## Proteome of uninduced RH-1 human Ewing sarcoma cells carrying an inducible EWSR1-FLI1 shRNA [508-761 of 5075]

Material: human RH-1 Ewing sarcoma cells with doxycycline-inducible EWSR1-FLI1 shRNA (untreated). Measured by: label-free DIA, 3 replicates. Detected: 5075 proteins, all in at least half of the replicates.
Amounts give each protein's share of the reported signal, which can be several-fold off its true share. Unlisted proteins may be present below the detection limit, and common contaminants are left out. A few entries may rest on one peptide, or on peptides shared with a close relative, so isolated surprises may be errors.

{"Symbol": "DNMT1", "Name": "DNA (cytosine-5)-methyltransferase 1", "Amount (ppm)": 380}
{"Symbol": "MAP1A", "Name": "Microtubule-associated protein 1A", "Amount (ppm)": 370}
{"Symbol": "LSM14A", "Name": "Protein LSM14 homolog A", "Amount (ppm)": 370}
{"Symbol": "OTUD6B", "Name": "Deubiquitinase OTUD6B", "Amount (ppm)": 370}
{"Symbol": "HDGF", "Name": "Hepatoma-derived growth factor", "Amount (ppm)": 370}
{"Symbol": "PSMB1", "Name": "Proteasome subunit beta type-1", "Amount (ppm)": 370}
{"Symbol": "EIF3L", "Name": "Eukaryotic translation initiation factor 3 subunit L", "Amount (ppm)": 370}
{"Symbol": "CAV1", "Name": "Caveolin-1", "Amount (ppm)": 370}
{"Symbol": "SEPTIN2", "Name": "Septin-2", "Amount (ppm)": 370}
{"Symbol": "BUB3", "Name": "Mitotic checkpoint protein BUB3", "Amount (ppm)": 370}
{"Symbol": "RPLP0", "Name": "Large ribosomal subunit protein uL10", "Amount (ppm)": 370}
{"Symbol": "EIF4B", "Name": "Eukaryotic translation initiation factor 4B", "Amount (ppm)": 370}
{"Symbol": "ACAT1", "Name": "Acetyl-CoA acetyltransferase, mitochondrial", "Amount (ppm)": 370}
{"Symbol": "RPL28", "Name": "Large ribosomal subunit protein eL28", "Amount (ppm)": 370}
{"Symbol": "SPTBN2", "Name": "Spectrin beta chain, non-erythrocytic 2", "Amount (ppm)": 370}
{"Symbol": "CLIP2", "Name": "CAP-Gly domain-containing linker protein 2", "Amount (ppm)": 370}
{"Symbol": "SNRNP70", "Name": "U1 small nuclear ribonucleoprotein 70 kDa", "Amount (ppm)": 360}
{"Symbol": "SNRPE", "Name": "Small nuclear ribonucleoprotein E", "Amount (ppm)": 360}
{"Symbol": "LRRK2", "Name": "Leucine-rich repeat serine/threonine-protein kinase 2", "Amount (ppm)": 360}
{"Symbol": "DDX46", "Name": "Probable ATP-dependent RNA helicase DDX46", "Amount (ppm)": 360}
{"Symbol": "PPHLN1", "Name": "Periphilin-1", "Amount (ppm)": 360}
{"Symbol": "GOT2", "Name": "Aspartate aminotransferase, mitochondrial", "Amount (ppm)": 360}
{"Symbol": "GDI1", "Name": "Rab GDP dissociation inhibitor alpha", "Amount (ppm)": 360}
{"Symbol": "TUBB8", "Name": "Tubulin beta-8 chain", "Amount (ppm)": 360}
{"Symbol": "COG6", "Name": "Conserved oligomeric Golgi complex subunit 6", "Amount (ppm)": 360}
{"Symbol": "ALDH7A1", "Name": "Alpha-aminoadipic semialdehyde dehydrogenase", "Amount (ppm)": 360}
{"Symbol": "ACTR2", "Name": "Actin-related protein 2", "Amount (ppm)": 360}
{"Symbol": "SRSF7", "Name": "Serine/arginine-rich splicing factor 7", "Amount (ppm)": 360}
{"Symbol": "RSL1D1", "Name": "Ribosomal L1 domain-containing protein 1", "Amount (ppm)": 360}
{"Symbol": "KIF5B", "Name": "Kinesin-1 heavy chain", "Amount (ppm)": 360}
{"Symbol": "ALDOC", "Name": "Fructose-bisphosphate aldolase C", "Amount (ppm)": 360}
{"Symbol": "LETM1", "Name": "Mitochondrial proton/calcium exchanger protein", "Amount (ppm)": 360}
{"Symbol": "DDX3X", "Name": "ATP-dependent RNA helicase DDX3X", "Amount (ppm)": 360}
{"Symbol": "IDH1", "Name": "Isocitrate dehydrogenase [NADP] cytoplasmic", "Amount (ppm)": 350}
{"Symbol": "RPLP1", "Name": "Large ribosomal subunit protein P1", "Amount (ppm)": 350}
{"Symbol": "POR", "Name": "NADPH--cytochrome P450 reductase", "Amount (ppm)": 350}
{"Symbol": "KARS1", "Name": "Lysine--tRNA ligase", "Amount (ppm)": 350}
{"Symbol": "CPNE3", "Name": "Copine-3", "Amount (ppm)": 350}
{"Symbol": "RBM14", "Name": "RNA-binding protein 14", "Amount (ppm)": 340}
{"Symbol": "PSMA6", "Name": "Proteasome subunit alpha type-6", "Amount (ppm)": 340}
{"Symbol": "EIF4H", "Name": "Eukaryotic translation initiation factor 4H", "Amount (ppm)": 340}
{"Symbol": "RDX", "Name": "Radixin", "Amount (ppm)": 340}
{"Symbol": "DDX39B", "Name": "Spliceosome RNA helicase DDX39B", "Amount (ppm)": 340}
{"Symbol": "AK2", "Name": "Adenylate kinase 2, mitochondrial", "Amount (ppm)": 340}
{"Symbol": "CHORDC1", "Name": "Cysteine and histidine-rich domain-containing protein 1", "Amount (ppm)": 340}
{"Symbol": "GSN", "Name": "Gelsolin", "Amount (ppm)": 340}
{"Symbol": "TRA2B", "Name": "Transformer-2 protein homolog beta", "Amount (ppm)": 340}
{"Symbol": "BBS9", "Name": "Protein PTHB1", "Amount (ppm)": 340}
{"Symbol": "SEPTIN7", "Name": "Septin-7", "Amount (ppm)": 340}
{"Symbol": "POLR2A", "Name": "DNA-directed RNA polymerase II subunit RPB1", "Amount (ppm)": 340}
{"Symbol": "IARS2", "Name": "Isoleucine--tRNA ligase, mitochondrial", "Amount (ppm)": 330}
{"Symbol": "RIPOR1", "Name": "Rho family-interacting cell polarization regulator 1", "Amount (ppm)": 330}
{"Symbol": "PSMD11", "Name": "26S proteasome non-ATPase regulatory subunit 11", "Amount (ppm)": 330}
{"Symbol": "PPM1G", "Name": "Protein phosphatase 1G", "Amount (ppm)": 330}
{"Symbol": "ANP32B", "Name": "Acidic leucine-rich nuclear phosphoprotein 32 family member B", "Amount (ppm)": 330}
{"Symbol": "CAPZA2", "Name": "F-actin-capping protein subunit alpha-2", "Amount (ppm)": 330}
{"Symbol": "RPS24", "Name": "Small ribosomal subunit protein eS24", "Amount (ppm)": 330}
{"Symbol": "RBM39", "Name": "RNA-binding protein 39", "Amount (ppm)": 330}
{"Symbol": "SMC2", "Name": "Structural maintenance of chromosomes protein 2", "Amount (ppm)": 330}
{"Symbol": "SURF4", "Name": "Surfeit locus protein 4", "Amount (ppm)": 330}
{"Symbol": "DCTN2", "Name": "Dynactin subunit 2", "Amount (ppm)": 330}
{"Symbol": "NDUFA12", "Name": "NADH dehydrogenase [ubiquinone] 1 alpha subcomplex subunit 12", "Amount (ppm)": 330}
{"Symbol": "HDAC2", "Name": "Histone deacetylase 2", "Amount (ppm)": 330}
{"Symbol": "ATP5F1C", "Name": "ATP synthase F(1) complex subunit gamma, mitochondrial", "Amount (ppm)": 330}
{"Symbol": "VDAC3", "Name": "Non-selective voltage-gated ion channel VDAC3", "Amount (ppm)": 330}
{"Symbol": "FXR1", "Name": "RNA-binding protein FXR1", "Amount (ppm)": 330}
{"Symbol": "SLC25A4", "Name": "ADP/ATP translocase 1", "Amount (ppm)": 330}
{"Symbol": "NME1", "Name": "Nucleoside diphosphate kinase A", "Amount (ppm)": 320}
{"Symbol": "PKP1", "Name": "Plakophilin-1", "Amount (ppm)": 320}
{"Symbol": "CAPRIN1", "Name": "Caprin-1", "Amount (ppm)": 320}
{"Symbol": "RHOT1", "Name": "Mitochondrial Rho GTPase 1", "Amount (ppm)": 320}
{"Symbol": "ESD", "Name": "S-formylglutathione hydrolase", "Amount (ppm)": 320}
{"Symbol": "EIF4G2", "Name": "Eukaryotic translation initiation factor 4 gamma 2", "Amount (ppm)": 320}
{"Symbol": "EPB41", "Name": "Protein 4.1", "Amount (ppm)": 320}
{"Symbol": "RPL38", "Name": "Large ribosomal subunit protein eL38", "Amount (ppm)": 320}
{"Symbol": "USP14", "Name": "Ubiquitin carboxyl-terminal hydrolase 14", "Amount (ppm)": 320}
{"Symbol": "PSMD8", "Name": "26S proteasome non-ATPase regulatory subunit 8", "Amount (ppm)": 320}
{"Symbol": "ACIN1", "Name": "Apoptotic chromatin condensation inducer in the nucleus", "Amount (ppm)": 320}
{"Symbol": "MRPL16", "Name": "Large ribosomal subunit protein uL16m", "Amount (ppm)": 320}
{"Symbol": "EIF3F", "Name": "Eukaryotic translation initiation factor 3 subunit F", "Amount (ppm)": 320}
{"Symbol": "SNRPD1", "Name": "Small nuclear ribonucleoprotein Sm D1", "Amount (ppm)": 320}
{"Symbol": "MOV10", "Name": "Helicase MOV-10", "Amount (ppm)": 320}
{"Symbol": "THRAP3", "Name": "Thyroid hormone receptor-associated protein 3", "Amount (ppm)": 320}
{"Symbol": "BAZ1B", "Name": "Tyrosine-protein kinase BAZ1B", "Amount (ppm)": 320}
{"Symbol": "PRMT5", "Name": "Protein arginine N-methyltransferase 5", "Amount (ppm)": 320}
{"Symbol": "HP1BP3", "Name": "Heterochromatin protein 1-binding protein 3", "Amount (ppm)": 310}
{"Symbol": "TARDBP", "Name": "TAR DNA-binding protein 43", "Amount (ppm)": 310}
{"Symbol": "HNRNPF", "Name": "Heterogeneous nuclear ribonucleoprotein F", "Amount (ppm)": 310}
{"Symbol": "PSME1", "Name": "Proteasome activator complex subunit 1", "Amount (ppm)": 310}
{"Symbol": "EZR", "Name": "Ezrin", "Amount (ppm)": 310}
{"Symbol": "MAGI3", "Name": "Membrane-associated guanylate kinase, WW and PDZ domain-containing protein 3", "Amount (ppm)": 310}
{"Symbol": "TRIP12", "Name": "E3 ubiquitin-protein ligase TRIP12", "Amount (ppm)": 310}
{"Symbol": "FAU", "Name": "Ubiquitin-like FUBI-ribosomal protein eS30 fusion protein", "Amount (ppm)": 310}
{"Symbol": "CYB5R3", "Name": "NADH-cytochrome b5 reductase 3", "Amount (ppm)": 310}
{"Symbol": "CSRP1", "Name": "Cysteine and glycine-rich protein 1", "Amount (ppm)": 310}
{"Symbol": "COPG1", "Name": "Coatomer subunit gamma-1", "Amount (ppm)": 310}
{"Symbol": "BAG6", "Name": "Large proline-rich protein BAG6", "Amount (ppm)": 310}
{"Symbol": "MYBBP1A", "Name": "Myb-binding protein 1A", "Amount (ppm)": 300}
{"Symbol": "ENO2", "Name": "Gamma-enolase", "Amount (ppm)": 300}
{"Symbol": "CEP135", "Name": "Centrosomal protein of 135 kDa", "Amount (ppm)": 300}
{"Symbol": "GOT1", "Name": "Aspartate aminotransferase, cytoplasmic", "Amount (ppm)": 300}
{"Symbol": "SCEL", "Name": "Sciellin", "Amount (ppm)": 300}
{"Symbol": "OTUB1", "Name": "Ubiquitin thioesterase OTUB1", "Amount (ppm)": 300}
{"Symbol": "NOP2", "Name": "28S rRNA (cytosine(4447)-C(5))-methyltransferase", "Amount (ppm)": 300}
{"Symbol": "TMPO", "Name": "Lamina-associated polypeptide 2, isoform alpha", "Amount (ppm)": 300}
{"Symbol": "DDX39A", "Name": "ATP-dependent RNA helicase DDX39A", "Amount (ppm)": 300}
{"Symbol": "CYC1", "Name": "Cytochrome c1, heme protein, mitochondrial", "Amount (ppm)": 300}
{"Symbol": "PFKL", "Name": "ATP-dependent 6-phosphofructokinase, liver type", "Amount (ppm)": 300}
{"Symbol": "GSTM2", "Name": "Glutathione S-transferase Mu 2", "Amount (ppm)": 300}
{"Symbol": "NDUFS1", "Name": "NADH-ubiquinone oxidoreductase 75 kDa subunit, mitochondrial", "Amount (ppm)": 300}
{"Symbol": "USO1", "Name": "General vesicular transport factor p115", "Amount (ppm)": 300}
{"Symbol": "LONP1", "Name": "Lon protease homolog, mitochondrial", "Amount (ppm)": 300}
{"Symbol": "BZW2", "Name": "eIF5-mimic protein 1", "Amount (ppm)": 290}
{"Symbol": "ABCE1", "Name": "ATP-binding cassette sub-family E member 1", "Amount (ppm)": 290}
{"Symbol": "TCOF1", "Name": "Treacle protein", "Amount (ppm)": 290}
{"Symbol": "EIF6", "Name": "Eukaryotic translation initiation factor 6", "Amount (ppm)": 290}
{"Symbol": "RBM3", "Name": "RNA-binding protein 3", "Amount (ppm)": 290}
{"Symbol": "ALDH18A1", "Name": "Delta-1-pyrroline-5-carboxylate synthase", "Amount (ppm)": 290}
{"Symbol": "PCM1", "Name": "Pericentriolar material 1 protein", "Amount (ppm)": 290}
{"Symbol": "YME1L1", "Name": "ATP-dependent zinc metalloprotease YME1L1", "Amount (ppm)": 290}
{"Symbol": "PSMA5", "Name": "Proteasome subunit alpha type-5", "Amount (ppm)": 290}
{"Symbol": "TRIM25", "Name": "E3 ubiquitin/ISG15 ligase TRIM25", "Amount (ppm)": 280}
{"Symbol": "FEN1", "Name": "Flap endonuclease 1", "Amount (ppm)": 280}
{"Symbol": "XPOT", "Name": "Exportin-T", "Amount (ppm)": 280}
{"Symbol": "SAMD9", "Name": "Sterile alpha motif domain-containing protein 9", "Amount (ppm)": 280}
{"Symbol": "FARSA", "Name": "Phenylalanine--tRNA ligase alpha subunit", "Amount (ppm)": 280}
{"Symbol": "TXLNA", "Name": "Alpha-taxilin", "Amount (ppm)": 280}
{"Symbol": "RANBP1", "Name": "Ran-specific GTPase-activating protein", "Amount (ppm)": 280}
{"Symbol": "STAT1", "Name": "Signal transducer and activator of transcription 1-alpha/beta", "Amount (ppm)": 280}
{"Symbol": "SLC25A3", "Name": "Solute carrier family 25 member 3", "Amount (ppm)": 280}
{"Symbol": "MARCKSL1", "Name": "MARCKS-related protein", "Amount (ppm)": 280}
{"Symbol": "HDAC1", "Name": "Histone deacetylase 1", "Amount (ppm)": 280}
{"Symbol": "ELP3", "Name": "Elongator complex protein 3", "Amount (ppm)": 280}
{"Symbol": "MT-CO2", "Name": "Cytochrome c oxidase subunit 2", "Amount (ppm)": 280}
{"Symbol": "RPRD2", "Name": "Regulation of nuclear pre-mRNA domain-containing protein 2", "Amount (ppm)": 280}
{"Symbol": "AP2B1", "Name": "AP-2 complex subunit beta", "Amount (ppm)": 280}
{"Symbol": "MAPT", "Name": "Microtubule-associated protein tau", "Amount (ppm)": 280}
{"Symbol": "ATP5PO", "Name": "ATP synthase peripheral stalk subunit OSCP, mitochondrial", "Amount (ppm)": 280}
{"Symbol": "ANP32E", "Name": "Acidic leucine-rich nuclear phosphoprotein 32 family member E", "Amount (ppm)": 280}
{"Symbol": "SART3", "Name": "Spliceosome associated factor 3, U4/U6 recycling protein", "Amount (ppm)": 280}
{"Symbol": "EIF3H", "Name": "Eukaryotic translation initiation factor 3 subunit H", "Amount (ppm)": 280}
{"Symbol": "EIF3J", "Name": "Eukaryotic translation initiation factor 3 subunit J", "Amount (ppm)": 280}
{"Symbol": "TXNL1", "Name": "Thioredoxin-like protein 1", "Amount (ppm)": 280}
{"Symbol": "IDH2", "Name": "Isocitrate dehydrogenase [NADP], mitochondrial", "Amount (ppm)": 270}
{"Symbol": "G3BP2", "Name": "Ras GTPase-activating protein-binding protein 2", "Amount (ppm)": 270}
{"Symbol": "PRPF6", "Name": "Pre-mRNA-processing factor 6", "Amount (ppm)": 270}
{"Symbol": "XPO5", "Name": "Exportin-5", "Amount (ppm)": 270}
{"Symbol": "RRP12", "Name": "RRP12-like protein", "Amount (ppm)": 270}
{"Symbol": "BSG", "Name": "Basigin", "Amount (ppm)": 270}
{"Symbol": "MMS22L", "Name": "Protein MMS22-like", "Amount (ppm)": 270}
{"Symbol": "MARCKS", "Name": "Myristoylated alanine-rich C-kinase substrate", "Amount (ppm)": 270}
{"Symbol": "HMGB1", "Name": "High mobility group protein B1", "Amount (ppm)": 270}
{"Symbol": "ACADVL", "Name": "Very long-chain specific acyl-CoA dehydrogenase, mitochondrial", "Amount (ppm)": 270}
{"Symbol": "NAA15", "Name": "N-alpha-acetyltransferase 15, NatA auxiliary subunit", "Amount (ppm)": 270}
{"Symbol": "IPO4", "Name": "Importin-4", "Amount (ppm)": 270}
{"Symbol": "NDUFS2", "Name": "NADH dehydrogenase [ubiquinone] iron-sulfur protein 2, mitochondrial", "Amount (ppm)": 270}
{"Symbol": "API5", "Name": "Apoptosis inhibitor 5", "Amount (ppm)": 270}
{"Symbol": "MTDH", "Name": "Protein LYRIC", "Amount (ppm)": 270}
{"Symbol": "HNRNPUL1", "Name": "Heterogeneous nuclear ribonucleoprotein U-like protein 1", "Amount (ppm)": 270}
{"Symbol": "EIF3M", "Name": "Eukaryotic translation initiation factor 3 subunit M", "Amount (ppm)": 270}
{"Symbol": "CDC5L", "Name": "Cell division cycle 5-like protein", "Amount (ppm)": 270}
{"Symbol": "MTREX", "Name": "Exosome RNA helicase MTR4", "Amount (ppm)": 270}
{"Symbol": "SNRPA1", "Name": "U2 small nuclear ribonucleoprotein A'", "Amount (ppm)": 270}
{"Symbol": "ASNS", "Name": "Asparagine synthetase [glutamine-hydrolyzing]", "Amount (ppm)": 270}
{"Symbol": "COX4I1", "Name": "Cytochrome c oxidase subunit 4 isoform 1, mitochondrial", "Amount (ppm)": 270}
{"Symbol": "PSMD12", "Name": "26S proteasome non-ATPase regulatory subunit 12", "Amount (ppm)": 270}
{"Symbol": "SKP1", "Name": "S-phase kinase-associated protein 1", "Amount (ppm)": 260}
{"Symbol": "PAFAH1B1", "Name": "Platelet-activating factor acetylhydrolase IB subunit beta", "Amount (ppm)": 260}
{"Symbol": "BLOC1S6", "Name": "Biogenesis of lysosome-related organelles complex 1 subunit 6", "Amount (ppm)": 260}
{"Symbol": "RPLP2", "Name": "Large ribosomal subunit protein P2", "Amount (ppm)": 260}
{"Symbol": "FLNC", "Name": "Filamin-C", "Amount (ppm)": 260}
{"Symbol": "NPEPPS", "Name": "Puromycin-sensitive aminopeptidase", "Amount (ppm)": 260}
{"Symbol": "BOP1", "Name": "Ribosome biogenesis protein BOP1", "Amount (ppm)": 260}
{"Symbol": "SNRNP40", "Name": "U5 small nuclear ribonucleoprotein 40 kDa protein", "Amount (ppm)": 260}
{"Symbol": "PGRMC1", "Name": "Membrane-associated progesterone receptor component 1", "Amount (ppm)": 260}
{"Symbol": "FNBP1", "Name": "Formin-binding protein 1", "Amount (ppm)": 260}
{"Symbol": "NSUN2", "Name": "RNA cytosine C(5)-methyltransferase NSUN2", "Amount (ppm)": 260}
{"Symbol": "RAB5C", "Name": "Ras-related protein Rab-5C", "Amount (ppm)": 260}
{"Symbol": "DDX23", "Name": "Probable ATP-dependent RNA helicase DDX23", "Amount (ppm)": 260}
{"Symbol": "PDHB", "Name": "Pyruvate dehydrogenase E1 component subunit beta, mitochondrial", "Amount (ppm)": 260}
{"Symbol": "AKAP9", "Name": "A-kinase anchor protein 9", "Amount (ppm)": 260}
{"Symbol": "GEMIN5", "Name": "Gem-associated protein 5", "Amount (ppm)": 260}
{"Symbol": "BCAP31", "Name": "B-cell receptor-associated protein 31", "Amount (ppm)": 260}
{"Symbol": "ACTN1", "Name": "Alpha-actinin-1", "Amount (ppm)": 260}
{"Symbol": "MSH6", "Name": "DNA mismatch repair protein Msh6", "Amount (ppm)": 260}
{"Symbol": "RBBP7", "Name": "Histone-binding protein RBBP7", "Amount (ppm)": 260}
{"Symbol": "NCAPG", "Name": "Condensin complex subunit 3", "Amount (ppm)": 260}
{"Symbol": "COL14A1", "Name": "Collagen alpha-1(XIV) chain", "Amount (ppm)": 260}
{"Symbol": "RALY", "Name": "RNA-binding protein Raly", "Amount (ppm)": 260}
{"Symbol": "DPP3", "Name": "Dipeptidyl peptidase 3", "Amount (ppm)": 260}
{"Symbol": "TRAPPC12", "Name": "Trafficking protein particle complex subunit 12", "Amount (ppm)": 260}
{"Symbol": "GBF1", "Name": "Golgi-specific brefeldin A-resistance guanine nucleotide exchange factor 1", "Amount (ppm)": 250}
{"Symbol": "DDX47", "Name": "Probable ATP-dependent RNA helicase DDX47", "Amount (ppm)": 250}
{"Symbol": "PSMD13", "Name": "26S proteasome non-ATPase regulatory subunit 13", "Amount (ppm)": 250}
{"Symbol": "CKAP4", "Name": "Cytoskeleton-associated protein 4", "Amount (ppm)": 250}
{"Symbol": "SYNE2", "Name": "Nesprin-2", "Amount (ppm)": 250}
{"Symbol": "IGF2BP3", "Name": "Insulin-like growth factor 2 mRNA-binding protein 3", "Amount (ppm)": 250}
{"Symbol": "NCF2", "Name": "Neutrophil cytosol factor 2", "Amount (ppm)": 250}
{"Symbol": "RECQL", "Name": "ATP-dependent DNA helicase Q1", "Amount (ppm)": 250}
{"Symbol": "SNRPA", "Name": "U1 small nuclear ribonucleoprotein A", "Amount (ppm)": 250}
{"Symbol": "SUPT6H", "Name": "Transcription elongation factor SPT6", "Amount (ppm)": 250}
{"Symbol": "SF3A3", "Name": "Splicing factor 3A subunit 3", "Amount (ppm)": 250}
{"Symbol": "PAK2", "Name": "Serine/threonine-protein kinase PAK 2", "Amount (ppm)": 250}
{"Symbol": "ISYNA1", "Name": "Inositol-3-phosphate synthase 1", "Amount (ppm)": 250}
{"Symbol": "LMAN1", "Name": "Protein ERGIC-53", "Amount (ppm)": 250}
{"Symbol": "CHD3", "Name": "Chromodomain-helicase-DNA-binding protein 3", "Amount (ppm)": 250}
{"Symbol": "NCBP1", "Name": "Nuclear cap-binding protein subunit 1", "Amount (ppm)": 250}
{"Symbol": "CLASP1", "Name": "CLIP-associating protein 1", "Amount (ppm)": 250}
{"Symbol": "NUP62", "Name": "Nuclear pore glycoprotein p62", "Amount (ppm)": 250}
{"Symbol": "DNAJC7", "Name": "DnaJ homolog subfamily C member 7", "Amount (ppm)": 250}
{"Symbol": "PSMA4", "Name": "Proteasome subunit alpha type-4", "Amount (ppm)": 250}
{"Symbol": "PAPSS1", "Name": "Bifunctional 3'-phosphoadenosine 5'-phosphosulfate synthase 1", "Amount (ppm)": 250}
{"Symbol": "ATM", "Name": "Serine-protein kinase ATM", "Amount (ppm)": 250}
{"Symbol": "RBM12", "Name": "RNA-binding protein 12", "Amount (ppm)": 250}
{"Symbol": "TXNRD1", "Name": "Thioredoxin reductase 1, cytoplasmic", "Amount (ppm)": 240}
{"Symbol": "EIF2A", "Name": "Eukaryotic translation initiation factor 2A", "Amount (ppm)": 240}
{"Symbol": "SYNE1", "Name": "Nesprin-1", "Amount (ppm)": 240}
{"Symbol": "SEPTIN9", "Name": "Septin-9", "Amount (ppm)": 240}
{"Symbol": "PSMB4", "Name": "Proteasome subunit beta type-4", "Amount (ppm)": 240}
{"Symbol": "MACF1", "Name": "Microtubule-actin cross-linking factor 1, isoforms 1/2/3/4/5", "Amount (ppm)": 240}
{"Symbol": "USP39", "Name": "Ubiquitin carboxyl-terminal hydrolase 39", "Amount (ppm)": 240}
{"Symbol": "ADAR", "Name": "Double-stranded RNA-specific adenosine deaminase", "Amount (ppm)": 240}
{"Symbol": "DHX30", "Name": "ATP-dependent RNA helicase DHX30", "Amount (ppm)": 240}
{"Symbol": "PSME2", "Name": "Proteasome activator complex subunit 2", "Amount (ppm)": 240}
{"Symbol": "STAT3", "Name": "Signal transducer and activator of transcription 3", "Amount (ppm)": 240}
{"Symbol": "CTSB", "Name": "Cathepsin B", "Amount (ppm)": 240}
{"Symbol": "NUP155", "Name": "Nuclear pore complex protein Nup155", "Amount (ppm)": 240}
{"Symbol": "RPL34", "Name": "Large ribosomal subunit protein eL34", "Amount (ppm)": 240}
{"Symbol": "PRDX4", "Name": "Peroxiredoxin-4", "Amount (ppm)": 240}
{"Symbol": "RRM2", "Name": "Ribonucleoside-diphosphate reductase subunit M2", "Amount (ppm)": 240}
{"Symbol": "STMN1", "Name": "Stathmin", "Amount (ppm)": 240}
{"Symbol": "PSMB5", "Name": "Proteasome subunit beta type-5", "Amount (ppm)": 240}
{"Symbol": "HCFC1", "Name": "Host cell factor 1", "Amount (ppm)": 240}
{"Symbol": "OTUD4", "Name": "OTU domain-containing protein 4", "Amount (ppm)": 240}
{"Symbol": "PRMT1", "Name": "Protein arginine N-methyltransferase 1", "Amount (ppm)": 240}
{"Symbol": "HIP1R", "Name": "Huntingtin-interacting protein 1-related protein", "Amount (ppm)": 240}
{"Symbol": "DYNC2H1", "Name": "Cytoplasmic dynein 2 heavy chain 1", "Amount (ppm)": 240}
{"Symbol": "UHRF1", "Name": "E3 ubiquitin-protein ligase UHRF1", "Amount (ppm)": 240}
{"Symbol": "BLMH", "Name": "Bleomycin hydrolase", "Amount (ppm)": 240}
{"Symbol": "ECHS1", "Name": "Enoyl-CoA hydratase, mitochondrial", "Amount (ppm)": 240}
{"Symbol": "ERAL1", "Name": "GTPase Era, mitochondrial", "Amount (ppm)": 240}
{"Symbol": "CDC42", "Name": "Cell division control protein 42 homolog", "Amount (ppm)": 240}
{"Symbol": "UBE2K", "Name": "Ubiquitin-conjugating enzyme E2 K", "Amount (ppm)": 240}
{"Symbol": "MYO1C", "Name": "Unconventional myosin-Ic", "Amount (ppm)": 230}
{"Symbol": "HNRNPH3", "Name": "Heterogeneous nuclear ribonucleoprotein H3", "Amount (ppm)": 230}
{"Symbol": "ALDH2", "Name": "Aldehyde dehydrogenase, mitochondrial", "Amount (ppm)": 230}
{"Symbol": "SRP72", "Name": "Signal recognition particle subunit SRP72", "Amount (ppm)": 230}
{"Symbol": "VAT1", "Name": "Synaptic vesicle membrane protein VAT-1 homolog", "Amount (ppm)": 230}
{"Symbol": "SAFB", "Name": "Scaffold attachment factor B1", "Amount (ppm)": 230}
{"Symbol": "INTS15", "Name": "Integrator complex subunit 15", "Amount (ppm)": 230}
{"Symbol": "PEPD", "Name": "Xaa-Pro dipeptidase", "Amount (ppm)": 230}
{"Symbol": "SF1", "Name": "Splicing factor 1", "Amount (ppm)": 230}
{"Symbol": "TWF1", "Name": "Twinfilin-1", "Amount (ppm)": 230}
{"Symbol": "MAT2B", "Name": "Methionine adenosyltransferase 2 subunit beta", "Amount (ppm)": 230}